Psap Prosaposin, Mus musculus (entries 1 to 300 of 600)

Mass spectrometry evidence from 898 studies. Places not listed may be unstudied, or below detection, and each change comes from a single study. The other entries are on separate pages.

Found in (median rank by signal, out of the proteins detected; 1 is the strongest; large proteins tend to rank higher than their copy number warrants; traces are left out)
  macrophages	#6 of 5500 (2 studies, 4 to 8)
  Hoxb8-derived macrophages	#7 of 4300 (1 study)
  preosteoclasts	#8 of 5600 (1 study)
  bone marrow-derived macrophages (Mus musculus with Mycobacterium avium)	#5 of 2100 (1 study)
  gonadal white adipocytes	#14 of 7600 (1 study)
  splenic red pulp macrophages	#13 of 6400 (1 study)
  bone marrow-derived dendritic cells	#14 of 2900 (2 studies, 12 to 15)
  hepatoma cells	#38 of 8600 (1 study)
  GT1-7 cells	#27 of 3700 (1 study)
  cortico-hippocampal neurons	#32 of 3800 (1 study)
  skin fibroblasts	#46 of 5400 (1 study)
  mast cells	#52 of 6600 (1 study)
  bone marrow-derived dendritic cells (Mus musculus with Murine coronavirus)	#36 of 2600 (1 study)
  intestinal epithelial cells	#61 of 7300 (1 study)
  liver sinusoidal endothelial cells	#65 of 6500 (1 study)
  pancreatic cancer cells	#69 of 7100 (1 study)
  reprogrammed hepatocytes	#52 of 3800 (1 study)
  MutuDC cells	#70 of 6400 (1 study)
  tear fluid	#32 of 1300 (2 studies, 20 to 44)
  lung fibroblasts	#80 of 7100 (1 study)
  spinal cord macrophages	#87 of 8400 (1 study)
  bone marrow-derived macrophages	#58 of 3600 (13 studies, middle half 33 to 250)
  kidney glomerulus	#93 of 8800 (1 study)
  KP-1 cells	#62 of 3600 (1 study)
  podocytes	#89 of 7400 (1 study)
  3T3-L1 adipocytes	#60 of 3000 (1 study)
  urine	#26 of 500 (8 studies, middle half 13 to 79)
  MIN6 cells	#88 of 5600 (2 studies, 55 to 120)
  KPK cells	#73 of 3700 (1 study)
  peritoneal exudate cells	#88 of 4700 (1 study)
  mixed forebrain culture	#75 of 3300 (1 study)
  IMG microglial cells	#120 of 7700 (2 studies, 90 to 140)
  spleen	#100 of 6100 (13 studies, middle half 33 to 720)
  iKras PDAC cells	#97 of 5100 (1 study)
  bone marrow	#72 of 2600 (5 studies, 37 to 880)
  peritoneal macrophages	#120 of 6800 (1 study)
  intestinal dendritic cells	#36 of 580 (1 study)
  NCU10K cells	#90 of 3600 (1 study)
  jejunum	#110 of 4500 (4 studies, 35 to 370)
  pancreatic ductal adenocarcinoma xenograft (Homo sapiens with Mus musculus)	#88 of 2800 (1 study)
  bone marrow inflammatory monocytes	#140 of 6700 (1 study)
  stomach	#150 of 7700 (3 studies, 120 to 1500)
  femur	#110 of 3700 (2 studies, 73 to 150)
  RAW264.7 cells	#120 of 3800 (6 studies, 60 to 1500)
  monocytic MDSCs	#84 of 1900 (1 study)
  microglia	#150 of 5600 (10 studies, middle half 28 to 250)
  cerebrospinal fluid	#60 of 900 (8 studies, middle half 43 to 110)
  primary myoblasts	#160 of 5000 (2 studies, 62 to 250)
  peritoneal mast cells	#150 of 4700 (1 study)
  pancreatic islets	#170 of 5500 (7 studies, 49 to 1100)
  thymus	#210 of 7800 (3 studies, 48 to 700)
  immortalized bone marrow-derived macrophages	#160 of 4400 (5 studies, 120 to 630)
  colon epithelium (Mus musculus with Citrobacter rodentium)	#200 of 6300 (1 study)
  neuroblastoma tumor	#230 of 8200 (2 studies, 110 to 360)
  pelvis	#200 of 6100 (1 study)
  forearm bone	#220 of 6400 (1 study)
  blastocyst	#190 of 4200 (5 studies, 16 to 820)
  fibroblasts	#240 of 6400 (2 studies, 140 to 330)
  ascites	#110 of 1500 (2 studies, 110 to 120)
  hepatocytes	#220 of 5300 (4 studies, 110 to 2200)
  brain endothelial cells	#210 of 4900 (4 studies, 88 to 430)
  bone marrow neutrophils	#190 of 4000 (3 studies, 120 to 2100)
  cortical GFP-negative cells	#190 of 3900 (2 studies, 120 to 270)
  seminal vesicle fluid	#74 of 530 (2 studies, 33 to 110)
  brain interstitial fluid	#75 of 510 (1 study)
  glomeruli	#330 of 9700 (1 study)
  C2C12 myotubes	#210 of 3700 (4 studies, 34 to 1700)
  sublingual gland	#220 of 3900 (1 study)
  mini-oocytes	#270 of 6000 (1 study)
  AML cells	#260 of 5600 (1 study)
  BV-2 cells	#250 of 4300 (4 studies, 18 to 850)
  kidney tubules	#310 of 6100 (2 studies, 260 to 350)
  skin	#210 of 2700 (3 studies, 54 to 350)
  muscle-tendon junction	#240 of 3400 (1 study)
  neural progenitor cells	#200 of 2400 (3 studies, 200 to 4000)
  cecal submucosal edema	#190 of 2100 (1 study)
  synovial fluid	#180 of 2000 (1 study)
  feces	#50 of 140 (1 study)
  amniotic fluid	#99 of 530 (1 study)
  saliva	#220 of 2700 (1 study)
  hippocampal neurons	#380 of 7300 (2 studies, 190 to 580)
  seminal vesicle	#110 of 560 (1 study)
  calvaria	#300 of 4600 (1 study)
  intestine	#360 of 6000 (4 studies, 25 to 1800)
  diaphragm	#360 of 6100 (1 study)
  kidney cortex	#190 of 1700 (1 study)
  proximal colon	#360 of 5900 (1 study)
  renal proximal tubule cells	#210 of 2000 (1 study)
  pericytes	#350 of 5000 (1 study)
  liver-recruited macrophages	#340 of 4600 (1 study)
  gonadal white adipose tissue	#160 of 1000 (1 study)
  bone marrow pro/pre-B cells	#330 of 4200 (1 study)
  thalamus	#370 of 5200 (2 studies, 230 to 500)
  C2C12 cells	#400 of 6100 (2 studies, 79 to 720)
  cecum	#340 of 4200 (1 study)
  cortical neurons	#370 of 4900 (9 studies, middle half 190 to 540)
  cortex	#310 of 3400 (4 studies, 170 to 630)
  activated splenocytes	#380 of 5000 (1 study)
  forebrain	#370 of 4700 (2 studies, 230 to 510)
  motor cortex	#250 of 2100 (1 study)
  prefrontal cortex	#410 of 5600 (4 studies, 160 to 1500)
  middle cerebral artery	#180 of 1100 (1 study)
  forepaw	#240 of 1800 (1 study)
  intestinal organoids	#380 of 4600 (3 studies, 290 to 2900)
  cerebral cortex	#390 of 4800 (14 studies, middle half 290 to 1200)
  distal colon	#440 of 6000 (1 study)
  left atrium	#430 of 5500 (1 study)
  colon epithelial cells	#400 of 4700 (5 studies, 85 to 1800)
  kidney medullary cells	#390 of 4200 (1 study)
  sperm	#390 of 4200 (3 studies, 350 to 1300)
  Renca cells	#180 of 920 (1 study)
  subcutaneous white adipose tissue	#480 of 6100 (3 studies, 74 to 1100)
  E0771 cells	#480 of 6000 (1 study)
  blood progenitor cells	#560 of 8300 (1 study)
  embryonic fibroblasts	#430 of 4800 (26 studies, middle half 210 to 960)
  kidney	#440 of 5100 (25 studies, middle half 190 to 1100)
  ovary	#520 of 6900 (2 studies, 200 to 830)
  medial forebrain bundle	#240 of 1500 (1 study)
  bronchoalveolar lavage fluid	#210 of 1100 (3 studies, 86 to 640)
  neocortex	#460 of 5100 (1 study)
  Hoxb8-derived neutrophils	#400 of 3900 (1 study)
  ventral tegmental area	#370 of 3200 (1 study)
  hippocampal CA pyramidal cell layer	#410 of 3800 (1 study)
  AML12 cells	#430 of 4100 (3 studies, 97 to 3900)
  blood serum	#170 of 680 (4 studies, 48 to 290)
  cochlea	#240 of 1300 (1 study)
  gastrocnemius muscle	#400 of 3400 (5 studies, 260 to 960)
  blood basophils	#410 of 3700 (1 study)
  pulmonary artery smooth muscle cells	#320 of 2200 (1 study)
  right atrium	#500 of 5500 (1 study)
  hypothalamus	#420 of 3600 (8 studies, middle half 290 to 630)
  epididymal white adipose tissue	#490 of 4800 (5 studies, 170 to 1100)
  astrocytes	#580 of 6800 (2 studies, 150 to 1000)
  bEnd.3 cells	#520 of 5300 (2 studies, 180 to 860)
  caudate putamen	#270 of 1500 (1 study)
  γδT17 cells	#560 of 6100 (1 study)
  lens	#410 of 3200 (1 study)
  colon	#430 of 3400 (11 studies, middle half 200 to 2000)
  heart left ventricle	#400 of 2900 (7 studies, 240 to 2500)
  bone marrow monocytes	#480 of 4100 (1 study)
  lineage-negative bone marrow cells	#480 of 4000 (1 study)
  cortical cultures	#490 of 4200 (1 study)
  cultured microglia	#640 of 7000 (1 study)
  hippocampus	#500 of 4200 (44 studies, middle half 310 to 850)
  embryo head	#660 of 7400 (1 study)
  right ventricle	#540 of 4800 (4 studies, 260 to 1400)
  dorsal root ganglion	#690 of 7900 (3 studies, 30 to 770)
  brain	#540 of 4700 (42 studies, middle half 290 to 1100)
  liver	#550 of 4800 (87 studies, middle half 280 to 1200)
  submandibular gland	#490 of 3900 (1 study)
  cecal contents (microbial community with Mus musculus)	#340 of 1800 (1 study)
  pancreatic epithelial cells	#590 of 5400 (1 study)
  cultured hippocampal neurons	#540 of 4400 (1 study)
  skeletal muscle	#470 of 3200 (16 studies, middle half 340 to 860)
  preMegE bone marrow progenitors	#530 of 4200 (1 study)
  lung adenocarcinoma cells	#610 of 5500 (1 study)
  cortical cultures (Mus musculus with Human alphaherpesvirus 1)	#530 of 4100 (1 study)
  rectus femoris muscle	#430 of 2700 (1 study)
  small mesenteric artery	#270 of 1100 (1 study)
  ileum	#340 of 1600 (3 studies, 280 to 340)
  RIL-175 cells	#380 of 1900 (1 study)
  intestinal crypts	#550 of 3800 (2 studies, 440 to 650)
  ventral mesencephalon	#340 of 1500 (1 study)
  neural retina	#720 of 6200 (2 studies, 280 to 1200)
  full-grown oocytes	#520 of 3200 (2 studies, 430 to 610)
  RAW264.7 cells (Mus musculus with Streptococcus suis)	#490 of 2800 (1 study)
  ML-1 cells	#780 of 7000 (1 study)
  lung tumor	#660 of 5000 (2 studies, 260 to 1100)
  NIH-3T3 cells	#620 of 4300 (9 studies, middle half 210 to 1200)
  blood plasma	#210 of 490 (15 studies, middle half 190 to 240)
  muscle stem cells	#740 of 5900 (2 studies, 440 to 1000)
  mIMCD-3 cells	#700 of 5100 (2 studies, 77 to 1300)
  brown adipose tissue	#640 of 4300 (11 studies, middle half 290 to 1400)
  preCFU-E bone marrow progenitors	#660 of 4400 (1 study)
  heart	#590 of 3400 (32 studies, middle half 390 to 740)
  posterior presomitic mesoderm	#860 of 7400 (1 study)
  Y1 cells	#590 of 3400 (1 study)
  lymph node fibroblastic reticular cells	#540 of 2800 (1 study)
  dentate gyrus granule cell layer	#640 of 3700 (1 study)
  testis	#760 of 5200 (9 studies, middle half 270 to 1100)
  feces (microbial community with Mus musculus)	#240 of 530 (2 studies, 100 to 390)
  2-cell embryo	#500 of 2200 (1 study)
  extensor digitorum longus muscle	#620 of 3400 (2 studies, 390 to 860)
  tenocytes	#860 of 6200 (1 study)
  left ventricle	#750 of 4700 (6 studies, 270 to 1800)
  circle of Willis	#690 of 4000 (1 study)
  marginal zone B cells	#770 of 4900 (1 study)
  Ba/F3 cells	#770 of 4900 (3 studies, 700 to 830)
  splenic marginal zone B cells	#770 of 4900 (1 study)
  cardiac outflow tract	#880 of 6200 (1 study)
  lung	#810 of 5400 (20 studies, middle half 320 to 1700)
  somites	#960 of 7500 (1 study)
  inhibitory forebrain neurons	#680 of 3800 (1 study)
  spinal cord	#650 of 3400 (4 studies, 200 to 2300)
  forebrain excitatory neurons	#760 of 4700 (1 study)
  neural stem cells	#670 of 3600 (4 studies, 34 to 1300)
  spermatocytes	#940 of 7000 (1 study)
  pancreatic beta cells	#590 of 2700 (2 studies, 180 to 1000)
  cerebellum	#760 of 4500 (10 studies, middle half 280 to 1400)
  ileum (Mus musculus with Schistosoma mansoni)	#370 of 1100 (1 study)
  pluripotent stem cells	#960 of 7000 (1 study)
  dentate gyrus	#710 of 3800 (2 studies, 430 to 980)
  visceral adipose tissue	#920 of 6300 (2 studies, 550 to 1300)
  blood plasma (Mus musculus with Candida albicans)	#250 of 450 (1 study)
  Purkinje cells	#620 of 2600 (1 study)
  B16 cells	#900 of 5600 (1 study)
  tendon	#660 of 3000 (2 studies, 130 to 1200)
  prostate	#670 of 3100 (2 studies, 580 to 760)
  soleus muscle	#790 of 4200 (7 studies, 170 to 2500)
  frontal cortex	#770 of 4000 (2 studies, 630 to 910)
  Hoxb8-FL cells	#630 of 2600 (1 study)
  spleen T cells	#720 of 3300 (1 study)
  flexor digitorum brevis muscle	#520 of 1700 (1 study)
  N9 microglia	#1000 of 6300 (1 study)
  TtT/GF cells	#570 of 2000 (1 study)
  LSK hematopoietic stem and progenitor cells	#500 of 1500 (1 study)
  anterior presomitic mesoderm	#1100 of 7500 (1 study)
  subcutaneous adipose tissue	#1000 of 6200 (2 studies, 340 to 1700)
  J774A.1 cells	#1000 of 5900 (1 study)
  embryo	#990 of 5400 (2 studies, 550 to 1400)
  morula	#770 of 3300 (3 studies, 510 to 2100)
  gonadal adipose tissue	#1100 of 6400 (1 study)
  mammary tumor cells	#730 of 2800 (2 studies, 550 to 900)
  spinal cord neural stem cells	#1000 of 5400 (1 study)
  embryonic stem cells	#980 of 4900 (23 studies, middle half 750 to 1600)
  striatum	#980 of 4700 (9 studies, middle half 390 to 1200)
  pancreas	#1200 of 7400 (2 studies, 300 to 2200)
  mammary xenograft tumor (Homo sapiens with Mus musculus)	#1300 of 8100 (1 study)
  small cell lung cancer cells	#1100 of 5700 (1 study)
  Hepa 1-6 cells	#1200 of 6100 (2 studies, 450 to 1900)
  splenic CD4+ T cells	#620 of 1700 (1 study)
  alveolar macrophages	#950 of 4000 (1 study)
  tibialis anterior muscle	#660 of 1900 (4 studies, 330 to 1700)
  Neuro-2a cells	#1100 of 5200 (4 studies, 240 to 2000)
  cornea	#450 of 880 (1 study)
  cortical projection neurons	#580 of 1400 (1 study)
  paw skin	#1300 of 6900 (2 studies, 1200 to 1400)
  adipose tissue	#1300 of 6500 (1 study)
  Hoxb8 progenitor cells	#1100 of 4800 (1 study)
  1-cell embryo	#780 of 2500 (1 study)
  primary neurons	#1100 of 5000 (2 studies, 130 to 2100)
  cortical thymic epithelial cells	#860 of 2900 (1 study)
  nucleus accumbens	#660 of 1700 (4 studies, 220 to 1400)
  sciatic nerve	#1200 of 5500 (6 studies, 160 to 2400)
  cornea (Mus musculus with Homo sapiens)	#460 of 830 (1 study)
  small intestine	#1300 of 6000 (2 studies, 140 to 2400)
  osteoclasts	#1000 of 3400 (1 study)
  quadriceps muscle	#950 of 3100 (3 studies, 590 to 1000)
  olfactory bulb	#1000 of 3600 (3 studies, 200 to 2200)
  CGR8 cells	#1400 of 6000 (1 study)
  fetal liver HSPCs	#1100 of 3800 (1 study)
  CD4+ T cells	#1500 of 7100 (7 studies, 210 to 5000)
  large intestine	#1600 of 7300 (1 study)
  oocytes	#710 of 1500 (5 studies, 320 to 2700)
  lung neutrophils	#1200 of 4000 (2 studies, 88 to 2200)
  hematopoietic stem cells	#1300 of 5100 (2 studies, 260 to 2400)
  CD8+ T cells	#1600 of 6900 (10 studies, middle half 1100 to 2800)
  colonic mucus	#740 of 1500 (1 study)
  cortical neurons (Mus musculus with West Nile virus)	#1400 of 4800 (1 study)
  colon (Mus musculus with Citrobacter rodentium)	#1300 of 4700 (1 study)
  hematopoietic progenitor cells	#1600 of 6600 (1 study)
  liver endothelial cells	#1300 of 4100 (1 study)
  round spermatids	#1600 of 6100 (2 studies, 1400 to 1700)
  CLU177 cells	#1300 of 4100 (1 study)
  head	#1600 of 5800 (1 study)
  muscle satellite cells	#1100 of 2700 (1 study)
  spinal cord stem cell cultures	#1500 of 4900 (1 study)
  leukemia stem cells	#1600 of 6100 (2 studies, 690 to 2600)
  spermatogonia	#1600 of 5900 (2 studies, 970 to 2300)
  triceps brachii muscle	#960 of 2000 (1 study)
  aortic arch	#950 of 1900 (2 studies, 910 to 990)
  aorta	#1400 of 4000 (4 studies, 430 to 1500)
  back skin	#1300 of 3600 (1 study)
  cortical astrocytes	#1400 of 3900 (2 studies, 120 to 2600)
  activated B cells	#2000 of 7800 (2 studies, 200 to 3700)
  alveolar type 2 cells	#1400 of 3700 (1 study)
  NSC-34 cells	#1800 of 6300 (1 study)
  MPC3 cells	#1100 of 2500 (1 study)
  suprachiasmatic nucleus	#880 of 1500 (1 study)
  retina	#1400 of 3800 (12 studies, middle half 870 to 2700)
  cancer-associated fibroblasts	#1700 of 5500 (1 study)
  corpus callosum	#1700 of 5100 (2 studies, 630 to 2800)
  8-cell embryo	#1500 of 3900 (2 studies, 640 to 2400)
  pre-B cells	#1300 of 3000 (2 studies, 1200 to 1500)
  LM3 cells	#1900 of 5800 (1 study)
  muscle	#1400 of 3500 (1 study)
  LLC cells	#1800 of 5500 (1 study)
  MII oocytes	#1800 of 5200 (3 studies, 1100 to 2300)
  immortalized macrophages	#1800 of 4900 (1 study)
  thoracic aorta	#2300 of 7900 (1 study)
  skeletal muscle fibers	#1100 of 1800 (1 study)
  hippocampal slice culture	#1100 of 1800 (1 study)
  Pfa1 embryonic fibroblasts	#1500 of 2800 (1 study)
  4-cell embryo	#1700 of 3600 (2 studies, 610 to 2800)
  glomerulus	#1800 of 4200 (5 studies, 600 to 3300)
  cytotoxic T cells	#2300 of 6600 (5 studies, 400 to 2800)
  gastric epithelial cells	#1900 of 4400 (1 study)
  lymph node T cells	#2400 of 7000 (1 study)
  Th2 cells	#2500 of 7200 (2 studies, 1300 to 3800)
  T-cell blasts	#1900 of 4100 (1 study)